Title: RRM domain-containing protein (At2g46780), Arabidopsis thaliana [AT2G46780]

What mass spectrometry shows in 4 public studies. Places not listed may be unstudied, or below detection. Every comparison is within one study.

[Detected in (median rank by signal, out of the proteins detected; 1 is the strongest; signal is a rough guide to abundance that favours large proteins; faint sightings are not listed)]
whole plant; no. 4900 of 10000 (1 study)
seedling; no. 4200 of 6800 (1 study)

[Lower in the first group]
whole seedlings of Arabidopsis thaliana Col-0 grown 3 days in the dark | 24 h white light vs 0 h (etiolated) | 1.6-fold (n=3)
whole seedlings of Arabidopsis thaliana Col-0 grown 3 days in the dark | 72 h white light vs 0 h (etiolated) | 2.6-fold (n=3)
Arabidopsis thaliana plants | carbon starvation vs control with carbon, in atg5 knockout | 1.9-fold (n=4)
Arabidopsis thaliana plants | carbon starvation vs control with carbon, in atg7 knockout | 2.2-fold (n=4)
Arabidopsis thaliana plants | nitrogen starvation vs control with nitrogen, in atg7 knockout | 1.6-fold (n=4)
Arabidopsis thaliana plants | carbon starvation vs control with carbon, in atg8 nine-gene mutant | 2.4-fold (n=4)